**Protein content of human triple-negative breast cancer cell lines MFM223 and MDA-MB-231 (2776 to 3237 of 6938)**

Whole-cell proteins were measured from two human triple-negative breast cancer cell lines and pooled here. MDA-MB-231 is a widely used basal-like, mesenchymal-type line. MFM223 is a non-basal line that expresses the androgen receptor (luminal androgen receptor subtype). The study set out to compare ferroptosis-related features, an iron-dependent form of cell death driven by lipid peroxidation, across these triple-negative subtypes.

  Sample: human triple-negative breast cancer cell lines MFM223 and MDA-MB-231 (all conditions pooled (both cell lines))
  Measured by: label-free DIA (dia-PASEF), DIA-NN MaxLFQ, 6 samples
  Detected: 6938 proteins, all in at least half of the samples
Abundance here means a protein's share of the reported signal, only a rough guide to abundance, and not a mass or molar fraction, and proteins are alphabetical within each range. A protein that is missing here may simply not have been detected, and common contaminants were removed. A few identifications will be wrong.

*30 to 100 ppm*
Gene	Accession	Name
ABCB7	O75027	Iron-sulfur clusters transporter ABCB7, mitochondrial
ABLIM1	O14639	Actin-binding LIM protein 1
ACACA	Q13085	Acetyl-CoA carboxylase 1
ACAP2	Q15057	Arf-GAP with coiled-coil, ANK repeat and PH domain-containing protein 2
ACP2	P11117	Lysosomal acid phosphatase
ACSL5	Q9ULC5	Long-chain-fatty-acid--CoA ligase 5
ADD3	Q9UEY8	Gamma-adducin
AFAP1	Q8N556	Actin filament-associated protein 1
AFDN	P55196	Afadin
AFTPH	Q6ULP2	Aftiphilin
AGO2	Q9UKV8	Protein argonaute-2
AGPAT2	O15120	1-acyl-sn-glycerol-3-phosphate acyltransferase beta
AIMP2	Q13155	Aminoacyl tRNA synthase complex-interacting multifunctional protein 2
AK6	Q9Y3D8	Adenylate kinase isoenzyme 6
AKAP1	Q92667	A-kinase anchor protein 1, mitochondrial
AKAP10	O43572	A-kinase anchor protein 10, mitochondrial
AKAP8L	Q9ULX6	A-kinase anchor protein 8-like
AKAP9	Q99996	A-kinase anchor protein 9
AKR1C3	P42330	Aldo-keto reductase family 1 member C3
AKT2	P31751	RAC-beta serine/threonine-protein kinase
ALKBH5	Q6P6C2	RNA demethylase ALKBH5
ANKFY1	Q9P2R3	Rabankyrin-5
ANO6	Q4KMQ2	Anoctamin-6
ANP32E	Q9BTT0	Acidic leucine-rich nuclear phosphoprotein 32 family member E
APIP	Q96GX9	Methylthioribulose-1-phosphate dehydratase
APOL2	Q9BQE5	Apolipoprotein L2
ARB2A	Q8WUF8	Cotranscriptional regulator ARB2A
ARHGEF5	Q12774	Rho guanine nucleotide exchange factor 5
ARHGEF7	Q14155	Rho guanine nucleotide exchange factor 7
ARID1A	O14497	AT-rich interactive domain-containing protein 1A
ARK2N	Q96B23	Protein ARK2N
ARL6IP4	Q66PJ3	ADP-ribosylation factor-like protein 6-interacting protein 4
ARMH3	Q5T2E6	Armadillo-like helical domain-containing protein 3
ARRB1	P49407	Beta-arrestin-1
ASCC2	Q9H1I8	Activating signal cointegrator 1 complex subunit 2
ATF6B	Q99941	Cyclic AMP-dependent transcription factor ATF-6 beta
ATG5	Q9H1Y0	Autophagy protein 5
ATG7	O95352	Ubiquitin-like modifier-activating enzyme ATG7
ATP6V0A2	Q9Y487	V-type proton ATPase 116 kDa subunit a 2
AURKA	O14965	Aurora kinase A
AURKB	Q96GD4	Aurora kinase B
BABAM2	Q9NXR7	BRISC and BRCA1-A complex member 2
BAIAP2L1	Q9UHR4	BAR/IMD domain-containing adapter protein 2-like 1
BAZ2A	Q9UIF9	Bromodomain adjacent to zinc finger domain protein 2A
BCAP29	Q9UHQ4	B-cell receptor-associated protein 29
BCAR1	P56945	Breast cancer anti-estrogen resistance protein 1
BCAR3	O75815	Breast cancer anti-estrogen resistance protein 3
BCAT2	O15382	Branched-chain-amino-acid aminotransferase, mitochondrial
BCCIP	Q9P287	BRCA2 and CDKN1A-interacting protein
BCKDHA	P12694	2-oxoisovalerate dehydrogenase subunit alpha, mitochondrial
BCL10	O95999	B-cell lymphoma/leukemia 10
BCL2L1	Q07817	Bcl-2-like protein 1
BICD2	Q8TD16	Protein bicaudal D homolog 2
BLMH	Q13867	Bleomycin hydrolase
BLOC1S3	Q6QNY0	Biogenesis of lysosome-related organelles complex 1 subunit 3
BRCC3	P46736	Lys-63-specific deubiquitinase BRCC36
BUD31	P41223	Protein BUD31 homolog
C1GALT1	Q9NS00	Glycoprotein-N-acetylgalactosamine 3-beta-galactosyltransferase 1
CBLL1	Q75N03	E3 ubiquitin-protein ligase Hakai
CCDC51	Q96ER9	Mitochondrial potassium channel
CD320	Q9NPF0	CD320 antigen
CDC16	Q13042	Cell division cycle protein 16 homolog
CDCA5	Q96FF9	Sororin
CDK5RAP3	Q96JB5	CDK5 regulatory subunit-associated protein 3
CDK6	Q00534	Cyclin-dependent kinase 6
CENPS	Q8N2Z9	Centromere protein S
CEP250	Q9BV73	Centrosome-associated protein CEP250
CFAP36	Q96G28	Cilia- and flagella-associated protein 36
CHAF1B	Q13112	Chromatin assembly factor 1 subunit B
CHMP3	Q9Y3E7	Charged multivesicular body protein 3
CHMP4A	Q9BY43	Charged multivesicular body protein 4a
CHMP7	Q8WUX9	Charged multivesicular body protein 7
CMTR1	Q8N1G2	Cap-specific mRNA (nucleoside-2'-O-)-methyltransferase 1
CNOT2	Q9NZN8	CCR4-NOT transcription complex subunit 2
CNOT9	Q92600	CCR4-NOT transcription complex subunit 9
COA4	Q9NYJ1	Cytochrome c oxidase assembly factor 4 homolog, mitochondrial
COA7	Q96BR5	Cytochrome c oxidase assembly factor 7
COG4	Q9H9E3	Conserved oligomeric Golgi complex subunit 4
COG8	Q96MW5	Conserved oligomeric Golgi complex subunit 8
COL12A1	Q99715	Collagen alpha-1(XII) chain
COMMD3	Q9UBI1	COMM domain-containing protein 3
COQ7	Q99807	NADPH-dependent 3-demethoxyubiquinone 3-hydroxylase, mitochondrial
CPSF1	Q10570	Cleavage and polyadenylation specificity factor subunit 1
CRAT	P43155	Carnitine O-acetyltransferase
CRNKL1	Q9BZJ0	Crooked neck-like protein 1
CSGALNACT2	Q8N6G5	Chondroitin sulfate N-acetylgalactosaminyltransferase 2
CSNK1E	P49674	Casein kinase I isoform epsilon
CSRP2	Q16527	Cysteine and glycine-rich protein 2
CSTF1	Q05048	Cleavage stimulation factor subunit 1
CSTF2T	Q9H0L4	Cleavage stimulation factor subunit 2 tau variant
CTDSP1	Q9GZU7	Carboxy-terminal domain RNA polymerase II polypeptide A small phosphatase 1
CUL1	Q13616	Cullin-1
CUTA	O60888	Protein CutA
CWC27	Q6UX04	Spliceosome-associated protein CWC27 homolog
CYB5A	P00167	Cytochrome b5
CYTH2	Q99418	Cytohesin-2
DCAF13	Q9NV06	DDB1- and CUL4-associated factor 13
DCAF7	P61962	DDB1- and CUL4-associated factor 7
DDHD2	O94830	Triacylglycerol hydrolase DDHD2
DDX24	Q9GZR7	ATP-dependent RNA helicase DDX24
DDX41	Q9UJV9	Probable ATP-dependent RNA helicase DDX41
DDX51	Q8N8A6	ATP-dependent RNA helicase DDX51
DEF6	Q9H4E7	Differentially expressed in FDCP 6 homolog
DHFR	P00374	Dihydrofolate reductase
DHRS7	Q9Y394	Dehydrogenase/reductase SDR family member 7
DIMT1	Q9UNQ2	Dimethyladenosine transferase
DKK1	O94907	Dickkopf-related protein 1
DNAJC17	Q9NVM6	DnaJ homolog subfamily C member 17
DNTTIP1	Q9H147	Deoxynucleotidyltransferase terminal-interacting protein 1
DOCK1	Q14185	Dedicator of cytokinesis protein 1
DOCK5	Q9H7D0	Dedicator of cytokinesis protein 5
DPCD	Q9BVM2	Protein DPCD
DPP7	Q9UHL4	Dipeptidyl peptidase 2
DPY30	Q9C005	Protein dpy-30 homolog
ECD	O95905	Protein ecdysoneless homolog
EFL1	Q7Z2Z2	Elongation factor-like GTPase 1
EI24	O14681	Etoposide-induced protein 2.4 homolog
EIF2AK4	Q9P2K8	eIF-2-alpha kinase GCN2
EIF2B2	P49770	Translation initiation factor eIF2B subunit beta
ELP3	Q9H9T3	Elongator complex protein 3
ELP4	Q96EB1	Elongator complex protein 4
EMC6	Q9BV81	ER membrane protein complex subunit 6
EMC8	O43402	ER membrane protein complex subunit 8
EPN1	Q9Y6I3	Epsin-1
EPS15	P42566	Epidermal growth factor receptor substrate 15
ERAL1	O75616	GTPase Era, mitochondrial
ERCC5	P28715	DNA excision repair protein ERCC-5
ERLEC1	Q96DZ1	Endoplasmic reticulum lectin 1
ESAM	Q96AP7	Endothelial cell-selective adhesion molecule
ESRP2	Q9H6T0	Epithelial splicing regulatory protein 2
EXOC1	Q9NV70	Exocyst complex component 1
EXOC8	Q8IYI6	Exocyst complex component 8
EZH2	Q15910	Histone-lysine N-methyltransferase EZH2
FAM120B	Q96EK7	Constitutive coactivator of peroxisome proliferator-activated receptor gamma
FHIP2A	Q5W0V3	FHF complex subunit HOOK interacting protein 2A
FHIT	P49789	Bis(5'-adenosyl)-triphosphatase
FOXK1	P85037	Forkhead box protein K1
FOXRED1	Q96CU9	FAD-dependent oxidoreductase domain-containing protein 1
FRG1	Q14331	Protein FRG1
FRYL	O94915	Protein furry homolog-like
FTH1	P02794	Ferritin heavy chain
FTO	Q9C0B1	Alpha-ketoglutarate-dependent dioxygenase FTO
GAK	O14976	Cyclin-G-associated kinase
GGA3	Q9NZ52	ADP-ribosylation factor-binding protein GGA3
GGCX	P38435	Vitamin K-dependent gamma-carboxylase
GMEB2	Q9UKD1	Glucocorticoid modulatory element-binding protein 2
GOLGA3	Q08378	Golgin subfamily A member 3
GOLIM4	O00461	Golgi integral membrane protein 4
GPATCH8	Q9UKJ3	G patch domain-containing protein 8
GPX8	Q8TED1	Probable glutathione peroxidase 8
GRB2	P62993	Growth factor receptor-bound protein 2
GRWD1	Q9BQ67	Glutamate-rich WD repeat-containing protein 1
GSDME	O60443	Gasdermin-E
GSKIP	Q9P0R6	GSK3B-interacting protein
GSTP1	P09211	Glutathione S-transferase P
GTPBP10	A4D1E9	GTP-binding protein 10
HACD2	Q6Y1H2	Very-long-chain (3R)-3-hydroxyacyl-CoA dehydratase 2
HAX1	O00165	HCLS1-associated protein X-1
HDHD5	Q9BXW7	Haloacid dehalogenase-like hydrolase domain-containing 5
HELLS	Q9NRZ9	Lymphoid-specific helicase
HEXIM1	O94992	Protein HEXIM1
HTRA2	O43464	Serine protease HTRA2, mitochondrial
HYI	Q5T013	Putative hydroxypyruvate isomerase
IFIT1	P09914	Antiviral innate immune response effector IFIT1
IFIT3	O14879	Interferon-induced protein with tetratricopeptide repeats 3
IFT27	Q9BW83	Intraflagellar transport protein 27 homolog
IK	Q13123	Protein Red
IKBKG	Q9Y6K9	NF-kappa-B essential modulator
INCENP	Q9NQS7	Inner centromere protein
INTS13	Q9NVM9	Integrator complex subunit 13
INTS3	Q68E01	Integrator complex subunit 3
INTS8	Q75QN2	Integrator complex subunit 8
IPO8	O15397	Importin-8
IQGAP3	Q86VI3	Ras GTPase-activating-like protein IQGAP3
IQSEC1	Q6DN90	IQ motif and SEC7 domain-containing protein 1
IST1	P53990	IST1 homolog
ITPA	Q9BY32	Inosine triphosphate pyrophosphatase
ITPR2	Q14571	Inositol 1,4,5-trisphosphate-gated calcium channel ITPR2
ITSN2	Q9NZM3	Intersectin-2
JAG1	P78504	Protein jagged-1
JAK1	P23458	Tyrosine-protein kinase JAK1
KANK2	Q63ZY3	KN motif and ankyrin repeat domain-containing protein 2
KCNJ18/KCNJ12	B7U540	Inward rectifier potassium channel 18
KDM3B	Q7LBC6	Lysine-specific demethylase 3B
KIF22	Q14807	Kinesin-like protein KIF22
KIFAP3	Q92845	Kinesin-associated protein 3
L1RE1	Q9UN81	LINE-1 retrotransposable element ORF1 protein
L3MBTL2	Q969R5	Lethal(3)malignant brain tumor-like protein 2
LACTB2	Q53H82	Endoribonuclease LACTB2
LAMB1	P07942	Laminin subunit beta-1
LDLRAP1	Q5SW96	Low density lipoprotein receptor adapter protein 1
LEMD3	Q9Y2U8	Inner nuclear membrane protein Man1
LIPA	P38571	Lysosomal acid lipase/cholesteryl ester hydrolase
LMAN2L	Q9H0V9	VIP36-like protein
LRRC57	Q8N9N7	Leucine-rich repeat-containing protein 57
LRRFIP2	Q9Y608	Leucine-rich repeat flightless-interacting protein 2
LRSAM1	Q6UWE0	E3 ubiquitin-protein ligase LRSAM1
LSS	P48449	Lanosterol synthase
LXN	Q9BS40	Latexin
MAGT1	Q9H0U3	Dolichyl-diphosphooligosaccharide--protein glycosyltransferase subunit MAGT1
MAIP1	Q8WWC4	m-AAA protease-interacting protein 1, mitochondrial
MAN1B1	Q9UKM7	Endoplasmic reticulum mannosyl-oligosaccharide 1,2-alpha-mannosidase
MAN2B1	O00754	Lysosomal alpha-mannosidase
MAP7D3	Q8IWC1	MAP7 domain-containing protein 3
MAPK13	O15264	Mitogen-activated protein kinase 13
MAPRE3	Q9UPY8	Microtubule-associated protein RP/EB family member 3
MBD3	O95983	Methyl-CpG-binding domain protein 3
MBNL1	Q9NR56	Muscleblind-like protein 1
MCCC1	Q96RQ3	Methylcrotonoyl-CoA carboxylase subunit alpha, mitochondrial
MDC1	Q14676	Mediator of DNA damage checkpoint protein 1
ME2	P23368	NAD-dependent malic enzyme, mitochondrial
MED16	Q9Y2X0	Mediator of RNA polymerase II transcription subunit 16
MED17	Q9NVC6	Mediator of RNA polymerase II transcription subunit 17
MEF2D	Q14814	Myocyte-specific enhancer factor 2D
MEPCE	Q7L2J0	7SK snRNA methylphosphate capping enzyme
MFF	Q9GZY8	Mitochondrial fission factor
MFN2	O95140	Mitofusin-2
MITD1	Q8WV92	MIT domain-containing protein 1
MKRN2	Q9H000	E3 ubiquitin-protein ligase makorin-2
MLLT1	Q03111	Protein ENL
MMTAG2	Q9BU76	Multiple myeloma tumor-associated protein 2
MMUT	P22033	Methylmalonyl-CoA mutase, mitochondrial
MOV10	Q9HCE1	Helicase MOV-10
MPHOSPH8	Q99549	M-phase phosphoprotein 8
MRM3	Q9HC36	rRNA methyltransferase 3, mitochondrial
MRPL11	Q9Y3B7	Large ribosomal subunit protein uL11m
MRPL19	P49406	Large ribosomal subunit protein bL19m
MRPL23	Q16540	Large ribosomal subunit protein uL23m
MRPL38	Q96DV4	Large ribosomal subunit protein mL38
MRPL39	Q9NYK5	Large ribosomal subunit protein mL39
MRPS12	O15235	Small ribosomal subunit protein uS12m
MRPS2	Q9Y399	Small ribosomal subunit protein uS2m
MSI2	Q96DH6	RNA-binding protein Musashi homolog 2
MT-CO3	P00414	Cytochrome c oxidase subunit 3
MTCH2	Q9Y6C9	Mitochondrial carrier homolog 2
MTHFD1L	Q6UB35	Monofunctional C1-tetrahydrofolate synthase, mitochondrial
MTM1	Q13496	Myotubularin
MTMR12	Q9C0I1	Myotubularin-related protein 12
MTX2	O75431	Metaxin-2
MVD	P53602	Diphosphomevalonate decarboxylase
MYO5A	Q9Y4I1	Unconventional myosin-Va
NAPG	Q99747	Gamma-soluble NSF attachment protein
NARF	Q9UHQ1	Nuclear prelamin A recognition factor
NAXD	Q8IW45	ATP-dependent (S)-NAD(P)H-hydrate dehydratase
NBAS	A2RRP1	NBAS subunit of NRZ tethering complex
NBN	O60934	Nibrin
NDC1	Q9BTX1	Nucleoporin NDC1
NDE1	Q9NXR1	Nuclear distribution protein nudE homolog 1
NDUFA8	P51970	NADH dehydrogenase [ubiquinone] 1 alpha subcomplex subunit 8
NDUFAF4	Q9P032	NADH dehydrogenase [ubiquinone] 1 alpha subcomplex assembly factor 4
NEXN	Q0ZGT2	Nexilin
NFKBIB	Q15653	NF-kappa-B inhibitor beta
NGDN	Q8NEJ9	Neuroguidin
NGLY1	Q96IV0	Peptide-N(4)-(N-acetyl-beta-glucosaminyl)asparagine amidase
NIPBL	Q6KC79	Nipped-B-like protein
NOC3L	Q8WTT2	Nucleolar complex protein 3 homolog
NR2F2	P24468	COUP transcription factor 2
NRF1	Q16656	Nuclear respiratory factor 1
NSD3	Q9BZ95	Histone-lysine N-methyltransferase NSD3
NUDT16L1	Q9BRJ7	Tudor-interacting repair regulator protein
OCRL	Q01968	Inositol polyphosphate 5-phosphatase OCRL
ODR4	Q5SWX8	Protein odr-4 homolog
OPTN	Q96CV9	Optineurin
ORC4	O43929	Origin recognition complex subunit 4
OS9	Q13438	Protein OS-9
OSBPL11	Q9BXB4	Oxysterol-binding protein-related protein 11
OSBPL2	Q9H1P3	Oxysterol-binding protein-related protein 2
OSBPL8	Q9BZF1	Oxysterol-binding protein-related protein 8
OXSR1	O95747	Serine/threonine-protein kinase OSR1
PACSIN3	Q9UKS6	Protein kinase C and casein kinase substrate in neurons protein 3
PAF1	Q8N7H5	RNA polymerase II-associated factor 1 homolog
PALS1	Q8N3R9	Protein PALS1
PAPOLA	P51003	Poly(A) polymerase alpha
PARG	Q86W56	Poly(ADP-ribose) glycohydrolase
PAXX	Q9BUH6	Protein PAXX
PDXP	Q96GD0	Chronophin
PEX14	O75381	Peroxisomal membrane protein PEX14
PEX5	P50542	Peroxisomal targeting signal 1 receptor
PFDN5	Q99471	Prefoldin subunit 5
PGGT1B	P53609	Geranylgeranyl transferase type-1 subunit beta
PHF23	Q9BUL5	PHD finger protein 23
PHKB	Q93100	Phosphorylase b kinase regulatory subunit beta
PIH1D1	Q9NWS0	PIH1 domain-containing protein 1
PIK3R2	O00459	Phosphatidylinositol 3-kinase regulatory subunit beta
PJA2	O43164	E3 ubiquitin-protein ligase Praja-2
PLEKHA5	Q9HAU0	Pleckstrin homology domain-containing family A member 5
PLEKHF1	Q96S99	Pleckstrin homology domain-containing family F member 1
PLIN2	Q99541	Perilipin-2
PLPP2	O43688	Phospholipid phosphatase 2
POLA2	Q14181	DNA polymerase alpha subunit B
POLD3	Q15054	DNA polymerase delta subunit 3
POLE4	Q9NR33	DNA polymerase epsilon subunit 4
POLR3C	Q9BUI4	DNA-directed RNA polymerase III subunit RPC3
POMP	Q9Y244	Proteasome maturation protein
POP7	O75817	Ribonuclease P protein subunit p20
PPL	O60437	Periplakin
PPP4R2	Q9NY27	Serine/threonine-protein phosphatase 4 regulatory subunit 2
PPP6R3	Q5H9R7	Serine/threonine-protein phosphatase 6 regulatory subunit 3
PRCC	Q92733	Proline-rich protein PRCC
PRIM1	P49642	DNA primase small subunit
PRKCD	Q05655	Protein kinase C delta type
PRODH	O43272	Proline dehydrogenase 1, mitochondrial
PRPF39	Q86UA1	Pre-mRNA-processing factor 39
PRPSAP1	Q14558	Phosphoribosyl pyrophosphate synthase-associated protein 1
PRUNE1	Q86TP1	Exopolyphosphatase PRUNE1
PSMB5	P28074	Proteasome subunit beta type-5
PTCD3	Q96EY7	Small ribosomal subunit protein mS39
PTGES2	Q9H7Z7	Prostaglandin E synthase 2
PTGR1	Q14914	Prostaglandin reductase 1
PTPN2	P17706	Tyrosine-protein phosphatase non-receptor type 2
PTRH2	Q9Y3E5	Peptidyl-tRNA hydrolase 2, mitochondrial
PURA	Q00577	Transcriptional activator protein Pur-alpha
PWP2	Q15269	Periodic tryptophan protein 2 homolog
QKI	Q96PU8	KH domain-containing RNA-binding protein QKI
QNG1	Q5T6V5	Queuosine 5'-phosphate N-glycosylase/hydrolase
QSOX1	O00391	Sulfhydryl oxidase 1
RAB4A	P20338	Ras-related protein Rab-4A
RABGAP1L	Q5R372	Rab GTPase-activating protein 1-like
RABL3	Q5HYI8	Rab-like protein 3
RACGAP1	Q9H0H5	Rac GTPase-activating protein 1
RBM15	Q96T37	RNA-binding protein 15
RBM22	Q9NW64	Pre-mRNA-splicing factor RBM22
RBM7	Q9Y580	RNA-binding protein 7
RETREG3	Q86VR2	Reticulophagy regulator 3
RHOT2	Q8IXI1	Mitochondrial Rho GTPase 2
RIGI	O95786	Antiviral innate immune response receptor RIG-I
RLIG1	Q8N999	RNA ligase 1
RNF149	Q8NC42	E3 ubiquitin-protein ligase RNF149
RP2	O75695	Protein XRP2
RPP25	Q9BUL9	Ribonuclease P protein subunit p25
RPTOR	Q8N122	Regulatory-associated protein of mTOR
RPUSD3	Q6P087	Mitochondrial mRNA pseudouridine synthase RPUSD3
RRAGC	Q9HB90	Ras-related GTP-binding protein C
RSF1	Q96T23	Remodeling and spacing factor 1
RWDD4	Q6NW29	RWD domain-containing protein 4
SAMD1	Q6SPF0	Sterile alpha motif domain-containing protein 1
SCAF11	Q99590	Protein SCAF11
SCRN2	Q96FV2	Secernin-2
SCYL2	Q6P3W7	SCY1-like protein 2
SDAD1	Q9NVU7	Protein SDA1 homolog
SEC24A	O95486	Protein transport protein Sec24A
SEC24B	O95487	Protein transport protein Sec24B
SERINC3	Q13530	Serine incorporator 3
SERPINB5	P36952	Serpin B5
SETD3	Q86TU7	Actin-histidine N-methyltransferase
SETD7	Q8WTS6	Histone-lysine N-methyltransferase SETD7
SHC1	P29353	SHC-transforming protein 1
SHCBP1	Q8NEM2	SHC SH2 domain-binding protein 1
SKP1	P63208	S-phase kinase-associated protein 1
SLC1A4	P43007	Neutral amino acid transporter A
SLC25A10	Q9UBX3	Mitochondrial dicarboxylate carrier
SLC25A12	O75746	Electrogenic aspartate/glutamate antiporter SLC25A12, mitochondrial
SLC25A29	Q8N8R3	Mitochondrial basic amino acids transporter
SLC44A2	Q8IWA5	Choline transporter-like protein 2
SLC4A2	P04920	Anion exchange protein 2
SLTM	Q9NWH9	SAFB-like transcription modulator
SLX9	Q9NSI2	Ribosome biogenesis protein SLX9 homolog
SMAD3	P84022	Mothers against decapentaplegic homolog 3
SMAP1	Q8IYB5	Stromal membrane-associated protein 1
SMARCA1	P28370	SWI/SNF-related matrix-associated actin-dependent regulator of chromatin subfamily A member 1
SMARCE1	Q969G3	SWI/SNF-related matrix-associated actin-dependent regulator of chromatin subfamily E member 1
SMPD4	Q9NXE4	Sphingomyelin phosphodiesterase 4
SMTN	P53814	Smoothelin
SMYD2	Q9NRG4	N-lysine methyltransferase SMYD2
SNAPIN	O95295	SNARE-associated protein Snapin
SNX15	Q9NRS6	Sorting nexin-15
SNX9	Q9Y5X1	Sorting nexin-9
SOAT1	P35610	Sterol O-acyltransferase 1
SOWAHC	Q53LP3	Ankyrin repeat domain-containing protein SOWAHC
SPECC1	Q5M775	Cytospin-B
SPTLC1	O15269	Serine palmitoyltransferase 1
SPTLC2	O15270	Serine palmitoyltransferase 2
SRFBP1	Q8NEF9	Serum response factor-binding protein 1
SRGAP1	Q7Z6B7	SLIT-ROBO Rho GTPase-activating protein 1
SRPRA	P08240	Signal recognition particle receptor subunit alpha
ST3GAL1	Q11201	CMP-N-acetylneuraminate-beta-galactosamide-alpha-2,3-sialyltransferase 1
STEAP3	Q658P3	Metalloreductase STEAP3
STIM1	Q13586	Stromal interaction molecule 1
STK4	Q13043	Serine/threonine-protein kinase 4
STX18	Q9P2W9	Syntaxin-18
STXBP3	O00186	Syntaxin-binding protein 3
SUCLG1	P53597	Succinate--CoA ligase [ADP/GDP-forming] subunit alpha, mitochondrial
SUPT6H	Q7KZ85	Transcription elongation factor SPT6
SUPV3L1	Q8IYB8	ATP-dependent RNA helicase SUPV3L1, mitochondrial
SURF2	Q15527	Surfeit locus protein 2
SUZ12	Q15022	Polycomb protein SUZ12
SYF2	O95926	Pre-mRNA-splicing factor SYF2
SYNE2	Q8WXH0	Nesprin-2
SYNJ2	O15056	Synaptojanin-2
TACC3	Q9Y6A5	Transforming acidic coiled-coil-containing protein 3
TAP1	Q03518	Antigen peptide transporter 1
TAP2	Q03519	Antigen peptide transporter 2
TBL1XR1	Q9BZK7	F-box-like/WD repeat-containing protein TBL1XR1
TBL3	Q12788	Transducin beta-like protein 3
TGFBR2	P37173	TGF-beta receptor type-2
TGOLN2	O43493	Trans-Golgi network integral membrane protein 2
THG1L	Q9NWX6	Probable tRNA(His) guanylyltransferase
TIMM8B	Q9Y5J9	Mitochondrial import inner membrane translocase subunit Tim8 B
TLE1	Q04724	Transducin-like enhancer protein 1
TMEM59	Q9BXS4	Transmembrane protein 59
TOM1	O60784	Target of Myb1 membrane trafficking protein
TOR1A	O14656	Torsin-1A
TP53RK	Q96S44	EKC/KEOPS complex subunit TP53RK
TPBG	Q13641	Trophoblast glycoprotein
TRA2A	Q13595	Transformer-2 protein homolog alpha
TRABD	Q9H4I3	TraB domain-containing protein
TRAF2	Q12933	TNF receptor-associated factor 2
TRAPPC2L	Q9UL33	Trafficking protein particle complex subunit 2-like protein
TRIM26	Q12899	Tripartite motif-containing protein 26
TRIM32	Q13049	E3 ubiquitin-protein ligase TRIM32
TRIM47	Q96LD4	E3 ubiquitin-protein ligase TRIM47
TRIP11	Q15643	Thyroid receptor-interacting protein 11
TRIP6	Q15654	Thyroid receptor-interacting protein 6
TRMT112	Q9UI30	Multifunctional methyltransferase subunit TRM112-like protein
TRPA1	O75762	Transient receptor potential cation channel subfamily A member 1
TRPS1	Q9UHF7	Zinc finger transcription factor Trps1
TRUB1	Q8WWH5	Pseudouridylate synthase TRUB1
TSPAN6	O43657	Tetraspanin-6
TSPAN8	P19075	Tetraspanin-8
TSSC4	Q9Y5U2	U5 small nuclear ribonucleoprotein TSSC4
TTI1	O43156	TELO2-interacting protein 1 homolog
TUBB6	Q9BUF5	Tubulin beta-6 chain
TUBGCP2	Q9BSJ2	Gamma-tubulin complex component 2
TUBGCP3	Q96CW5	Gamma-tubulin complex component 3
TUBGCP4	Q9UGJ1	Gamma-tubulin complex component 4
TUSC3	Q13454	Dolichyl-diphosphooligosaccharide--protein glycosyltransferase subunit TUSC3
TUT1	Q9H6E5	Speckle targeted PIP5K1A-regulated poly(A) polymerase
TUT7	Q5VYS8	Terminal uridylyltransferase 7
TXNDC12	O95881	Thioredoxin domain-containing protein 12
UACA	Q9BZF9	Uveal autoantigen with coiled-coil domains and ankyrin repeats
UBAP2	Q5T6F2	Ubiquitin-associated protein 2
UBQLN4	Q9NRR5	Ubiquilin-4
UBR5	O95071	E3 ubiquitin-protein ligase UBR5
UGCG	Q16739	Ceramide glucosyltransferase
USP11	P51784	Ubiquitin carboxyl-terminal hydrolase 11
USP24	Q9UPU5	Ubiquitin carboxyl-terminal hydrolase 24
UTP15	Q8TED0	U3 small nucleolar RNA-associated protein 15 homolog
UTP25	Q68CQ4	U3 small nucleolar RNA-associated protein 25 homolog
UTP4	Q969X6	U3 small nucleolar RNA-associated protein 4 homolog
VEZT	Q9HBM0	Vezatin
VMA12	Q8N511	Vacuolar ATPase assembly protein VMA12
VPS11	Q9H270	Vacuolar protein sorting-associated protein 11 homolog
VPS13C	Q709C8	Intermembrane lipid transfer protein VPS13C
VPS37B	Q9H9H4	Vacuolar protein sorting-associated protein 37B
VPS45	Q9NRW7	Vacuolar protein sorting-associated protein 45
VPS4B	O75351	Vacuolar protein sorting-associated protein 4B
VPS51	Q9UID3	Vacuolar protein sorting-associated protein 51 homolog
VPS52	Q8N1B4	Vacuolar protein sorting-associated protein 52 homolog
VPS53	Q5VIR6	Vacuolar protein sorting-associated protein 53 homolog
VTI1B	Q9UEU0	Vesicle transport through interaction with t-SNAREs homolog 1B
WASH3P	C4AMC7	Putative WAS protein family homolog 3
WASHC2A	Q641Q2	WASH complex subunit 2A
WDR13	Q9H1Z4	WD repeat-containing protein 13
WIZ	O95785	Protein Wiz
WRNIP1	Q96S55	ATPase WRNIP1
YIPF3	Q9GZM5	Protein YIPF3
YME1L1	Q96TA2	ATP-dependent zinc metalloprotease YME1L1
YTHDC2	Q9H6S0	3'-5' RNA helicase YTHDC2
YTHDF2	Q9Y5A9	YTH domain-containing family protein 2
ZC3H7B	Q9UGR2	Zinc finger CCCH domain-containing protein 7B
ZC3HC1	Q86WB0	Zinc finger C3HC-type protein 1
ZNF281	Q9Y2X9	Zinc finger protein 281